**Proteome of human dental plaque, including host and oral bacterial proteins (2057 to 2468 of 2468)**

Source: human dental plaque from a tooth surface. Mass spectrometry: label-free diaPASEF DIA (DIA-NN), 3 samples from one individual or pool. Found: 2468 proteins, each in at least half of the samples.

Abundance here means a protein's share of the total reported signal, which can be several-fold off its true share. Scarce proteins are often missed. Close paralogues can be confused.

- FH Fumarate hydratase, mitochondrial from Homo sapiens — 38 ppm
- RPS26 Small ribosomal subunit protein eS26 from Homo sapiens — 38 ppm
- iscS Cysteine desulfurase IscS from Neisseria sicca — 38 ppm
- HPR Haptoglobin-related protein from Homo sapiens — 38 ppm
- UPI002552B7D4 — 38 ppm
- HNRNPH2 Heterogeneous nuclear ribonucleoprotein H2 from Homo sapiens — 38 ppm
- SPTBN1 Spectrin beta chain, non-erythrocytic 1 from Homo sapiens — 38 ppm
- UPI0001CC584D — 38 ppm
- GBE1 1,4-alpha-glucan-branching enzyme from Homo sapiens — 38 ppm
- glgD Glucose-1-phosphate adenylyltransferase subunit GlgD from Streptococcus sanguinis — 38 ppm
- RPS6KA1 Ribosomal protein S6 kinase alpha-1 from Homo sapiens — 38 ppm
- CYK00_09700 Thioredoxin from Neisseria sicca — 38 ppm
- hutH Histidine ammonia-lyase from Streptococcus sanguinis — 38 ppm
- CYK00_06515 Carboxymuconolactone decarboxylase family protein from Neisseria sicca — 38 ppm
- nqrA Na(+)-translocating NADH-quinone reductase subunit A from Neisseria sicca — 38 ppm
- rpsP Small ribosomal subunit protein bS16 from Streptococcus mitis — 38 ppm
- GYS1 Glycogen [starch] synthase, muscle from Homo sapiens — 38 ppm
- SERPINB12 Serpin B12 from Homo sapiens — 38 ppm
- UPI000219E0F4 — 38 ppm
- UPI0001BEE000 — 38 ppm
- RPS14 Small ribosomal subunit protein uS11 from Homo sapiens — 38 ppm
- MAPKAPK2 MAP kinase-activated protein kinase 2 from Homo sapiens — 38 ppm
- RPL23A Large ribosomal subunit protein uL23 from Homo sapiens — 38 ppm
- tpiA Triosephosphate isomerase from Prevotella intermedia — 38 ppm
- KRT80 Keratin, type II cytoskeletal 80 from Homo sapiens — 37 ppm
- UPI00019FC6BD — 37 ppm
- D8869_05760 DUF6110 family protein from Streptococcus sanguinis — 37 ppm
- CRLF3 Cytokine receptor-like factor 3 from Homo sapiens — 37 ppm
- RPS5 Small ribosomal subunit protein uS7 from Homo sapiens — 37 ppm
- COMT Catechol O-methyltransferase from Homo sapiens — 37 ppm
- APOE Apolipoprotein E from Homo sapiens — 37 ppm
- ACTR1A Alpha-centractin from Homo sapiens — 37 ppm
- sucA 2-oxoglutarate dehydrogenase E1 component from Neisseria sicca — 37 ppm
- UPI0001DDC6EF — 37 ppm
- rpoC DNA-directed RNA polymerase subunit beta' from Actinomyces viscosus — 37 ppm
- C8B Complement component C8 beta chain from Homo sapiens — 37 ppm
- UPI00004C6C52 — 37 ppm
- VAPA Vesicle-associated membrane protein-associated protein A from Homo sapiens — 37 ppm
- UPI000A114D56 — 37 ppm
- UPI00000E32FF — 37 ppm
- SRSF1 Serine/arginine-rich splicing factor 1 from Homo sapiens — 37 ppm
- EII39_01270 Acetaldehyde dehydrogenase (Acetylating) from Streptococcus sanguinis — 37 ppm
- LSP1 Lymphocyte-specific protein 1 from Homo sapiens — 37 ppm
- UPI00066D1BF2 — 37 ppm
- EII39_09030 ABC transporter substrate-binding protein from Streptococcus sanguinis — 36 ppm
- HADHA Trifunctional enzyme subunit alpha, mitochondrial from Homo sapiens — 36 ppm
- PSMC4 26S proteasome regulatory subunit 6B from Homo sapiens — 36 ppm
- AKR1C1 Aldo-keto reductase family 1 member C1 from Homo sapiens — 36 ppm
- UPI0001FC1051 — 36 ppm
- rnc — 36 ppm
- AN27039_1468 — 36 ppm
- S100A13 Protein S100-A13 from Homo sapiens — 36 ppm
- rpsB Small ribosomal subunit protein uS2 from Actinomyces viscosus — 36 ppm
- HINT1 Adenosine 5'-monophosphoramidase HINT1 from Homo sapiens — 36 ppm
- AN27039_2474 — 36 ppm
- RPL21 Large ribosomal subunit protein eL21 from Homo sapiens — 36 ppm
- TOM1 Target of Myb1 membrane trafficking protein from Homo sapiens — 36 ppm
- xseA — 36 ppm
- UPI0028FDFE6E — 36 ppm
- FLOT2 Flotillin-2 from Homo sapiens — 36 ppm
- UPI00255747ED — 36 ppm
- CTNND1 Catenin delta-1 from Homo sapiens — 36 ppm
- mqo Probable malate:quinone oxidoreductase from Neisseria sicca — 36 ppm
- SARG Specifically androgen-regulated gene protein from Homo sapiens — 36 ppm
- RAB11A Ras-related protein Rab-11A from Homo sapiens — 36 ppm
- rplW Large ribosomal subunit protein uL23 from Fusobacterium nucleatum — 35 ppm
- AK2 Adenylate kinase 2, mitochondrial from Homo sapiens — 35 ppm
- galK Galactokinase from Streptococcus mitis — 35 ppm
- LAMA3 Laminin subunit alpha-3 from Homo sapiens — 35 ppm
- STRN Striatin from Homo sapiens — 35 ppm
- CYK00_05465 Nitroreductase family protein from Neisseria sicca — 35 ppm
- UPI0025531AD6 — 35 ppm
- CYK00_06490 Glutamate dehydrogenase from Neisseria sicca — 35 ppm
- THBS1 Thrombospondin-1 from Homo sapiens — 35 ppm
- VPS35 Vacuolar protein sorting-associated protein 35 from Homo sapiens — 35 ppm
- UPI0014554A74 — 35 ppm
- metG Methionine--tRNA ligase from Streptococcus sanguinis — 34 ppm
- prfA Peptide chain release factor 1 from Streptococcus sanguinis — 34 ppm
- MYH14 Myosin-14 from Homo sapiens — 34 ppm
- leuB — 34 ppm
- CYK00_05480 Pseudoazurin from Neisseria sicca — 34 ppm
- EPS8L1 Epidermal growth factor receptor kinase substrate 8-like protein 1 from Homo sapiens — 34 ppm
- UPI0002583638 — 34 ppm
- FN0739 Formiminotetrahydrofolate cyclodeaminase from Fusobacterium nucleatum — 34 ppm
- LRRC47 Leucine-rich repeat-containing protein 47 from Homo sapiens — 34 ppm
- HLA-H Putative HLA class I histocompatibility antigen, alpha chain H from Homo sapiens — 34 ppm
- UPI0025543551 — 34 ppm
- RPL17 Large ribosomal subunit protein uL22 from Homo sapiens — 34 ppm
- CYK00_11240 Roadblock/LC7 domain-containing protein from Neisseria sicca — 34 ppm
- UPI0000ED113A — 34 ppm
- AN27039_2640 — 33 ppm
- UPI00025840DA — 33 ppm
- UPI002552FABA — 33 ppm
- AN27039_0618 — 33 ppm
- PEBP1 Phosphatidylethanolamine-binding protein 1 from Homo sapiens — 33 ppm
- UPI000280D099 — 33 ppm
- rne Ribonuclease E from Neisseria sicca — 33 ppm
- NDUFA12 NADH dehydrogenase [ubiquinone] 1 alpha subcomplex subunit 12 from Homo sapiens — 33 ppm
- LYZ Lysozyme C from Gallus gallus — 33 ppm
- AN27039_1949 — 33 ppm
- rpsK Small ribosomal subunit protein uS11 from Neisseria sicca — 33 ppm
- obg GTPase Obg from Neisseria sicca — 33 ppm
- pyrG CTP synthase from Actinomyces viscosus — 33 ppm
- CES2 Cocaine esterase from Homo sapiens — 32 ppm
- XRCC5 X-ray repair cross-complementing protein 5 from Homo sapiens — 32 ppm
- ANP32B Acidic leucine-rich nuclear phosphoprotein 32 family member B from Homo sapiens — 32 ppm
- RPL35 Large ribosomal subunit protein uL29 from Homo sapiens — 32 ppm
- CDH1 Cadherin-1 from Homo sapiens — 32 ppm
- VAT1 Synaptic vesicle membrane protein VAT-1 homolog from Homo sapiens — 32 ppm
- UPI002000AC5A — 32 ppm
- PABPC1 Polyadenylate-binding protein 1 from Homo sapiens — 32 ppm
- EIF3M Eukaryotic translation initiation factor 3 subunit M from Homo sapiens — 32 ppm
- MYO18A Unconventional myosin-XVIIIa from Homo sapiens — 32 ppm
- SLC25A5 ADP/ATP translocase 2 from Homo sapiens — 32 ppm
- UPI0029107B59 — 32 ppm
- CYK00_06695 Iron ABC transporter substrate-binding protein from Neisseria sicca — 32 ppm
- NIBAN1 Protein Niban 1 from Homo sapiens — 32 ppm
- UPI00044ED8AE — 32 ppm
- PRDX3 Thioredoxin-dependent peroxide reductase, mitochondrial from Homo sapiens — 32 ppm
- RHOG Rho-related GTP-binding protein RhoG from Homo sapiens — 31 ppm
- SERPINB6 Serpin B6 from Homo sapiens — 31 ppm
- CYK00_06305 Type II secretion system F family protein from Neisseria sicca — 31 ppm
- D8869_00305 DUF3042 family protein from Streptococcus sanguinis — 31 ppm
- SEPTIN7 Septin-7 from Homo sapiens — 31 ppm
- rpsJ Small ribosomal subunit protein uS10 from Streptococcus sanguinis — 31 ppm
- atpB1 V-type ATP synthase beta chain from Streptococcus sanguinis — 31 ppm
- C8G Complement component C8 gamma chain from Homo sapiens — 31 ppm
- UPI0001CC598B — 31 ppm
- DEFB4A Defensin beta 4A from Homo sapiens — 31 ppm
- RPL7 Large ribosomal subunit protein uL30 from Homo sapiens — 31 ppm
- STK24 Serine/threonine-protein kinase 24 from Homo sapiens — 31 ppm
- EMD Emerin from Homo sapiens — 31 ppm
- argC — 30 ppm
- GDPD3 Lysophospholipase D GDPD3 from Homo sapiens — 30 ppm
- SRI Sorcin from Homo sapiens — 30 ppm
- RPL9 Large ribosomal subunit protein uL6 from Homo sapiens — 30 ppm
- UPI00066A7A32 — 30 ppm
- AN27039_0010 — 30 ppm
- APPL1 DCC-interacting protein 13-alpha from Homo sapiens — 30 ppm
- UBA6 Ubiquitin-like modifier-activating enzyme 6 from Homo sapiens — 30 ppm
- CKMT1A Creatine kinase U-type, mitochondrial from Homo sapiens — 30 ppm
- OSTF1 Osteoclast-stimulating factor 1 from Homo sapiens — 30 ppm
- PSMA5 Proteasome subunit alpha type-5 from Homo sapiens — 30 ppm
- rpsQ Small ribosomal subunit protein uS17 from Fusobacterium nucleatum — 30 ppm
- AN27039_0855 — 30 ppm
- NAPRT Nicotinate phosphoribosyltransferase from Homo sapiens — 30 ppm
- UPI002555D5B0 — 30 ppm
- NHERF1 Na(+)/H(+) exchange regulatory cofactor NHE-RF1 from Homo sapiens — 30 ppm
- UPI000F78D556 — 30 ppm
- UPI002914F6E5 — 29 ppm
- pepA Probable cytosol aminopeptidase from Neisseria sicca — 29 ppm
- GALNT1 Polypeptide N-acetylgalactosaminyltransferase 1 from Homo sapiens — 29 ppm
- TIMP1 Metalloproteinase inhibitor 1 from Homo sapiens — 29 ppm
- AN27039_0696 — 29 ppm
- UPI0001CC5780 — 29 ppm
- sdhA Succinate dehydrogenase flavoprotein subunit from Neisseria sicca — 29 ppm
- HSDL2 Hydroxysteroid dehydrogenase-like protein 2 from Homo sapiens — 29 ppm
- metQ Lipoprotein from Streptococcus sanguinis — 29 ppm
- CDC37 Hsp90 co-chaperone Cdc37 from Homo sapiens — 29 ppm
- MIF Macrophage migration inhibitory factor from Homo sapiens — 29 ppm
- PTPRC Receptor-type tyrosine-protein phosphatase C from Homo sapiens — 29 ppm
- pepA Glutamyl aminopeptidase from Streptococcus sanguinis — 29 ppm
- DSG3 Desmoglein-3 from Homo sapiens — 29 ppm
- UPI002915054B — 29 ppm
- PSMB7 Proteasome subunit beta type-7 from Homo sapiens — 29 ppm
- UPI000280DD21 — 28 ppm
- RAB2A Ras-related protein Rab-2A from Homo sapiens — 28 ppm
- TNFAIP8L2 Tumor necrosis factor alpha-induced protein 8-like protein 2 from Homo sapiens — 28 ppm
- UPI0001CC5A54 — 28 ppm
- PKP2 Plakophilin-2 from Homo sapiens — 28 ppm
- EPHX1 Epoxide hydrolase 1 from Homo sapiens — 28 ppm
- GATD3B — 28 ppm
- CYK00_05495 Iron ABC transporter substrate-binding protein from Neisseria sicca — 28 ppm
- rpoC DNA-directed RNA polymerase subunit beta' from Prevotella intermedia — 28 ppm
- PSMC5 26S proteasome regulatory subunit 8 from Homo sapiens — 28 ppm
- DLD Dihydrolipoyl dehydrogenase, mitochondrial from Homo sapiens — 28 ppm
- UPI0001BEE36B — 28 ppm
- DPP3 Dipeptidyl peptidase 3 from Homo sapiens — 28 ppm
- MAPK1 Mitogen-activated protein kinase 1 from Homo sapiens — 28 ppm
- PREP Prolyl endopeptidase from Homo sapiens — 28 ppm
- CALU Calumenin from Homo sapiens — 28 ppm
- TAPBP Tapasin from Homo sapiens — 28 ppm
- FN0207 2-hydroxyglutaryl-CoA dehydratase from Fusobacterium nucleatum — 28 ppm
- pyrD Dihydroorotate dehydrogenase from Streptococcus mitis — 28 ppm
- AN27039_3187 — 28 ppm
- KLK13 Kallikrein-13 from Homo sapiens — 28 ppm
- AN27039_0495 — 27 ppm
- APEH Acylamino-acid-releasing enzyme from Homo sapiens — 27 ppm
- rpsK Small ribosomal subunit protein uS11 from Prevotella intermedia — 27 ppm
- UPI0025CD8899 — 27 ppm
- PRXL2A Peroxiredoxin-like 2A from Homo sapiens — 27 ppm
- FAM83H Protein FAM83H from Homo sapiens — 27 ppm
- NUDT21 Cleavage and polyadenylation specificity factor subunit 5 from Homo sapiens — 27 ppm
- UPI000F67DFB5 — 27 ppm
- atpA — 27 ppm
- ald Alanine dehydrogenase from Streptococcus sanguinis — 27 ppm
- COX6A1 Cytochrome c oxidase subunit 6A1, mitochondrial from Homo sapiens — 27 ppm
- RAB8A Ras-related protein Rab-8A from Homo sapiens — 27 ppm
- ACO1 Cytoplasmic aconitate hydratase from Homo sapiens — 27 ppm
- PDIA6 Protein disulfide-isomerase A6 from Homo sapiens — 26 ppm
- EEF1D Elongation factor 1-delta from Homo sapiens — 26 ppm
- RALY RNA-binding protein Raly from Homo sapiens — 26 ppm
- secB Protein-export protein SecB from Neisseria sicca — 26 ppm
- AN27039_0351 — 26 ppm
- PIOMA14_I_1925 M20/M25/M40 family peptidase from Prevotella intermedia — 26 ppm
- RTCB RNA-splicing ligase RtcB homolog from Homo sapiens — 26 ppm
- TTLL12 Tubulin--tyrosine ligase-like protein 12 from Homo sapiens — 26 ppm
- AN27039_1258 — 26 ppm
- RGS19 Regulator of G-protein signaling 19 from Homo sapiens — 26 ppm
- obgE GTPase Obg from Streptococcus sanguinis — 26 ppm
- UPI00019FC572 — 26 ppm
- TUBA1A Tubulin alpha-1A chain from Homo sapiens — 26 ppm
- EII39_03465 O-acetylhomoserine aminocarboxypropyltransferase/cysteine synthase from Streptococcus sanguinis — 26 ppm
- FCGBP IgGFc-binding protein from Homo sapiens — 26 ppm
- UPI00290FB2DB — 25 ppm
- HNRNPAB Heterogeneous nuclear ribonucleoprotein A/B from Homo sapiens — 25 ppm
- rpsN Small ribosomal subunit protein uS14 from Fusobacterium nucleatum — 25 ppm
- trpB Tryptophan synthase beta chain from Neisseria sicca — 25 ppm
- MUC21 Mucin-21 from Homo sapiens — 25 ppm
- PSMC2 26S proteasome regulatory subunit 7 from Homo sapiens — 25 ppm
- glpO Alpha-glycerophosphate oxidase from Streptococcus sanguinis — 25 ppm
- upp Uracil phosphoribosyltransferase from Fusobacterium nucleatum — 25 ppm
- USP7 Ubiquitin carboxyl-terminal hydrolase 7 from Homo sapiens — 25 ppm
- RPS17 Small ribosomal subunit protein eS17 from Homo sapiens — 25 ppm
- HK3 Hexokinase-3 from Homo sapiens — 25 ppm
- tuaD_3 UDP-glucose 6-dehydrogenase tuaD from Actinomyces viscosus — 25 ppm
- BRK1 Protein BRICK1 from Homo sapiens — 25 ppm
- FERMT3 Fermitin family homolog 3 from Homo sapiens — 25 ppm
- BKH33_06280 RidA family protein from Actinomyces naeslundii — 25 ppm
- AN27039_0975 — 25 ppm
- TUBB4B Tubulin beta-4B chain from Homo sapiens — 24 ppm
- ccpA Catabolite control protein A from Streptococcus sanguinis — 24 ppm
- RPL10A Large ribosomal subunit protein uL1 from Homo sapiens — 24 ppm
- GM2A Ganglioside GM2 activator from Homo sapiens — 24 ppm
- NUMA1 Nuclear mitotic apparatus protein 1 from Homo sapiens — 24 ppm
- DCTN1 Dynactin subunit 1 from Homo sapiens — 24 ppm
- ACSL1 Long-chain-fatty-acid--CoA ligase 1 from Homo sapiens — 24 ppm
- NSFL1C NSFL1 cofactor p47 from Homo sapiens — 24 ppm
- CRKL Crk-like protein from Homo sapiens — 24 ppm
- RPS3 Small ribosomal subunit protein uS3 from Homo sapiens — 24 ppm
- UPI0002583878 — 24 ppm
- SDR9C7 Short-chain dehydrogenase/reductase family 9C member 7 from Homo sapiens — 24 ppm
- GNB2 Guanine nucleotide-binding protein G(I)/G(S)/G(T) subunit beta-2 from Homo sapiens — 24 ppm
- HMGN1 Non-histone chromosomal protein HMG-14 from Homo sapiens — 24 ppm
- BAIAP2 BAR/IMD domain-containing adapter protein 2 from Homo sapiens — 24 ppm
- PIOMA14_I_0789 DUF1015 domain-containing protein from Prevotella intermedia — 24 ppm
- UPI000966F03E — 23 ppm
- GSDMA Gasdermin-A from Homo sapiens — 23 ppm
- UPI00290ACD89 — 23 ppm
- PSTPIP2 Proline-serine-threonine phosphatase-interacting protein 2 from Homo sapiens — 23 ppm
- UPI000DACBCAB — 23 ppm
- TECR Very-long-chain enoyl-CoA reductase from Homo sapiens — 23 ppm
- HNRNPL Heterogeneous nuclear ribonucleoprotein L from Homo sapiens — 23 ppm
- UPI00066B2B09 — 23 ppm
- RPL22 Large ribosomal subunit protein eL22 from Homo sapiens — 23 ppm
- UPI0029061738 — 23 ppm
- UPI0001FC1944 — 23 ppm
- HEBP2 Heme-binding protein 2 from Homo sapiens — 23 ppm
- UPI0029138D41 — 23 ppm
- TXNDC17 Thioredoxin domain-containing protein 17 from Homo sapiens — 23 ppm
- UPI00044FD22C — 23 ppm
- CYK00_07460 Adhesin from Neisseria sicca — 23 ppm
- aer_3 Aerotaxis receptor from Actinomyces viscosus — 23 ppm
- UPI0001CC5838 — 23 ppm
- PAICS Bifunctional phosphoribosylaminoimidazole carboxylase/phosphoribosylaminoimidazole succinocarboxamide synthetase from Homo sapiens — 23 ppm
- CYFIP1 Cytoplasmic FMR1-interacting protein 1 from Homo sapiens — 23 ppm
- OPA1 Dynamin-like GTPase OPA1, mitochondrial from Homo sapiens — 23 ppm
- FN1911 Outer membrane protein from Fusobacterium nucleatum — 22 ppm
- UPI000F7A81AC — 22 ppm
- zwf Glucose-6-phosphate 1-dehydrogenase from Streptococcus sanguinis — 22 ppm
- PCBP1 Poly(rC)-binding protein 1 from Homo sapiens — 22 ppm
- pyrG CTP synthase from Neisseria sicca — 22 ppm
- GLO1 Lactoylglutathione lyase from Homo sapiens — 22 ppm
- CARS1 Cysteine--tRNA ligase, cytoplasmic from Homo sapiens — 22 ppm
- HIP1R Huntingtin-interacting protein 1-related protein from Homo sapiens — 22 ppm
- ATP6V1D V-type proton ATPase subunit D from Homo sapiens — 22 ppm
- HSD17B4 Peroxisomal multifunctional enzyme type 2 from Homo sapiens — 22 ppm
- AN27039_0449 — 21 ppm
- PIP4K2C Phosphatidylinositol 5-phosphate 4-kinase type-2 gamma from Homo sapiens — 21 ppm
- SCAMP2 Secretory carrier-associated membrane protein 2 from Homo sapiens — 21 ppm
- RPL26 Large ribosomal subunit protein uL24 from Homo sapiens — 21 ppm
- gsiA_2 Glutathione import ATP-binding protein GsiA from Actinomyces viscosus — 21 ppm
- CYK00_06505 DUF302 domain-containing protein from Neisseria sicca — 21 ppm
- PADI2 Protein-arginine deiminase type-2 from Homo sapiens — 21 ppm
- gsiA_5 Glutathione import ATP-binding protein GsiA from Actinomyces viscosus — 21 ppm
- HIBCH 3-hydroxyisobutyryl-CoA hydrolase, mitochondrial from Homo sapiens — 21 ppm
- purL Phosphoribosylformylglycinamidine synthase from Neisseria sicca — 21 ppm
- NFKB1 Nuclear factor NF-kappa-B p105 subunit from Homo sapiens — 21 ppm
- CCT5 T-complex protein 1 subunit epsilon from Homo sapiens — 21 ppm
- ECH1 Delta(3,5)-Delta(2,4)-dienoyl-CoA isomerase, mitochondrial from Homo sapiens — 21 ppm
- EIF4B Eukaryotic translation initiation factor 4B from Homo sapiens — 21 ppm
- UPI000280DBFF — 21 ppm
- PAK2 Serine/threonine-protein kinase PAK 2 from Homo sapiens — 21 ppm
- DNAJA1 DnaJ homolog subfamily A member 1 from Homo sapiens — 21 ppm
- RPL36 Large ribosomal subunit protein eL36 from Homo sapiens — 20 ppm
- UPI0029062F45 — 20 ppm
- PICALM Phosphatidylinositol-binding clathrin assembly protein from Homo sapiens — 20 ppm
- CYK00_08690 Outer membrane insertion C-signal from Neisseria sicca — 20 ppm
- KLK12 Kallikrein-12 from Homo sapiens — 20 ppm
- UPI000F76655D — 20 ppm
- UPI00290C403A — 20 ppm
- PPA1 Inorganic pyrophosphatase from Homo sapiens — 20 ppm
- AN27039_0927 — 20 ppm
- SDR16C5 Epidermal retinol dehydrogenase 2 from Homo sapiens — 20 ppm
- EIF5 Eukaryotic translation initiation factor 5 from Homo sapiens — 20 ppm
- HMOX1 Heme oxygenase 1 from Homo sapiens — 20 ppm
- IGKV4-1 Immunoglobulin kappa variable 4-1 from Homo sapiens — 20 ppm
- CYRIB CYFIP-related Rac1 interactor B from Homo sapiens — 20 ppm
- B7702_09140 Lipoprotein from Streptococcus mitis — 19 ppm
- LRRC59 Leucine-rich repeat-containing protein 59 from Homo sapiens — 19 ppm
- SMIM3I_00260 Alcohol dehydrogenase from Streptococcus mitis — 19 ppm
- VPS33B Vacuolar protein sorting-associated protein 33B from Homo sapiens — 19 ppm
- TNKS1BP1 182 kDa tankyrase-1-binding protein from Homo sapiens — 19 ppm
- AMBP Protein AMBP from Homo sapiens — 19 ppm
- ispE — 19 ppm
- argS Arginine--tRNA ligase from Streptococcus sanguinis — 19 ppm
- UPI0029103B81 — 19 ppm
- purF Amidophosphoribosyltransferase from Streptococcus mitis — 19 ppm
- ABHD14B Putative protein-lysine deacylase ABHD14B from Homo sapiens — 19 ppm
- UPI000A1218C0 — 19 ppm
- D8855_01065 UPF0210 protein D8855_01065 from Streptococcus mitis — 19 ppm
- USP5 Ubiquitin carboxyl-terminal hydrolase 5 from Homo sapiens — 18 ppm
- HYOU1 Hypoxia up-regulated protein 1 from Homo sapiens — 18 ppm
- UPI00066D9AF3 — 18 ppm
- PSMB3 Proteasome subunit beta type-3 from Homo sapiens — 18 ppm
- SERPINB8 Serpin B8 from Homo sapiens — 18 ppm
- UPI000F7917C7 — 18 ppm
- atpB V-type ATP synthase beta chain from Fusobacterium nucleatum — 18 ppm
- AN27039_1146 — 18 ppm
- eutQ Cupin domain-containing protein from Streptococcus sanguinis — 18 ppm
- HK1 Hexokinase-1 from Homo sapiens — 18 ppm
- NDUFA8 NADH dehydrogenase [ubiquinone] 1 alpha subcomplex subunit 8 from Homo sapiens — 18 ppm
- BTF3 Transcription factor BTF3 from Homo sapiens — 18 ppm
- CBR3 Carbonyl reductase [NADPH] 3 from Homo sapiens — 17 ppm
- LRG1 Leucine-rich alpha-2-glycoprotein from Homo sapiens — 17 ppm
- UPI0001F124CB — 17 ppm
- SF3B2 Splicing factor 3B subunit 2 from Homo sapiens — 17 ppm
- UPI00025834FF — 17 ppm
- ackA Acetate kinase from Neisseria sicca — 17 ppm
- rpsE Small ribosomal subunit protein uS5 from Prevotella intermedia — 17 ppm
- UPI00255754E5 — 17 ppm
- TAP2 Antigen peptide transporter 2 from Homo sapiens — 17 ppm
- rfbA Glucose-1-phosphate thymidylyltransferase from Streptococcus sanguinis — 17 ppm
- CYK00_06690 TonB-dependent receptor from Neisseria sicca — 17 ppm
- NT5C3A Cytosolic 5'-nucleotidase 3A from Homo sapiens — 17 ppm
- IDH3A Isocitrate dehydrogenase [NAD] subunit alpha, mitochondrial from Homo sapiens — 16 ppm
- ANKRD44 Serine/threonine-protein phosphatase 6 regulatory ankyrin repeat subunit B from Homo sapiens — 16 ppm
- rbfA Ribosome-binding factor A from Streptococcus mitis — 16 ppm
- EEA1 Early endosome antigen 1 from Homo sapiens — 16 ppm
- TUBB2A Tubulin beta-2A chain from Homo sapiens — 16 ppm
- HNRNPR Heterogeneous nuclear ribonucleoprotein R from Homo sapiens — 16 ppm
- SEC31A Protein transport protein Sec31A from Homo sapiens — 16 ppm
- RCC2 Protein RCC2 from Homo sapiens — 16 ppm
- PLA2G2A Phospholipase A2, membrane associated from Homo sapiens — 16 ppm
- RARS1 Arginine--tRNA ligase, cytoplasmic from Homo sapiens — 16 ppm
- SSR4 Translocon-associated protein subunit delta from Homo sapiens — 15 ppm
- NAPA Alpha-soluble NSF attachment protein from Homo sapiens — 15 ppm
- secA Protein translocase subunit SecA from Neisseria sicca — 15 ppm
- DLG1 Disks large homolog 1 from Homo sapiens — 15 ppm
- lacG 6-phospho-beta-galactosidase from Streptococcus sanguinis — 15 ppm
- HNRNPF Heterogeneous nuclear ribonucleoprotein F from Homo sapiens — 15 ppm
- AN27039_0161 — 15 ppm
- STOM Stomatin from Homo sapiens — 14 ppm
- UPI0025553C11 — 14 ppm
- fhs Formate--tetrahydrofolate ligase from Streptococcus sanguinis — 14 ppm
- CYK00_10475 Lipoprotein from Neisseria sicca — 14 ppm
- BANF1 Barrier-to-autointegration factor from Homo sapiens — 14 ppm
- SMIM3I_00551 Oligoendopeptidase F from Streptococcus mitis — 14 ppm
- PHB1 Prohibitin 1 from Homo sapiens — 13 ppm
- RTRAF RNA transcription, translation and transport factor protein from Homo sapiens — 13 ppm
- DCTN2 Dynactin subunit 2 from Homo sapiens — 13 ppm
- RPL12 Large ribosomal subunit protein uL11 from Homo sapiens — 13 ppm
- KLKB1 Plasma kallikrein from Homo sapiens — 12 ppm
- SMIM3I_01371 Phosphopentomutase from Streptococcus mitis — 12 ppm
- PSMC1 26S proteasome regulatory subunit 4 from Homo sapiens — 12 ppm
- ARCN1 Coatomer subunit delta from Homo sapiens — 12 ppm
- C5 Complement C5 from Homo sapiens — 12 ppm
- UPI0001BEE460 — 12 ppm
- LY6G6C Lymphocyte antigen 6 complex locus protein G6c from Homo sapiens — 12 ppm
- SH3BGRL Adapter SH3BGRL from Homo sapiens — 12 ppm
- PSMA1 Proteasome subunit alpha type-1 from Homo sapiens — 11 ppm
- pyrE Orotate phosphoribosyltransferase from Neisseria sicca — 11 ppm
- DOCK2 Dedicator of cytokinesis protein 2 from Homo sapiens — 11 ppm
- QARS1 Glutamine--tRNA ligase from Homo sapiens — 11 ppm
- KRT72 Keratin, type II cytoskeletal 72 from Homo sapiens — 11 ppm
- GALNT3 Polypeptide N-acetylgalactosaminyltransferase 3 from Homo sapiens — 11 ppm
- fabK Probable nitronate monooxygenase from Streptococcus sanguinis — 11 ppm
- UPI0002583801 — 11 ppm
- CCT4 T-complex protein 1 subunit delta from Homo sapiens — 10 ppm
- C11orf54 Ester hydrolase C11orf54 from Homo sapiens — 10 ppm
- LAP3 Cytosol aminopeptidase from Homo sapiens — 10 ppm
- CYK00_10695 Lipoprotein from Neisseria sicca — 10 ppm
- EII40_09680 TonB-dependent receptor from Tannerella forsythia — 9.8 ppm
- UPI00290F386B — 9.6 ppm
- GSR Glutathione reductase, mitochondrial from Homo sapiens — 8.9 ppm
- RPL31 Large ribosomal subunit protein eL31 from Homo sapiens — 8.7 ppm
- MAP4 Microtubule-associated protein 4 from Homo sapiens — 8.6 ppm
- PRSS8 Prostasin from Homo sapiens — 8.4 ppm
- CDSN Corneodesmosin from Homo sapiens — 8.4 ppm
- cysK Cysteine synthase from Neisseria sicca — 7.6 ppm
- UPI000258364D — 7.4 ppm
- FN1379 Citrate lyase subunit beta from Fusobacterium nucleatum — 7.3 ppm
- DSC3 Desmocollin-3 from Homo sapiens — 7.3 ppm
- ACP3 Prostatic acid phosphatase from Homo sapiens — 7.3 ppm
- potA Spermidine/putrescine import ATP-binding protein PotA from Neisseria sicca — 6.7 ppm
- SPINK7 Serine protease inhibitor Kazal-type 7 from Homo sapiens — 6.6 ppm
- UPI002805EC82 — 6.5 ppm
- CA2 Carbonic anhydrase 2 from Homo sapiens — 6.5 ppm
- C7 Complement component C7 from Homo sapiens — 5.6 ppm
- SARS1 Serine--tRNA ligase, cytoplasmic from Homo sapiens — 5.5 ppm
- EII39_01570 LPXTG cell wall anchor domain-containing protein from Streptococcus sanguinis — 5.2 ppm
- SLURP1 Secreted Ly-6/uPAR-related protein 1 from Homo sapiens — 3.2 ppm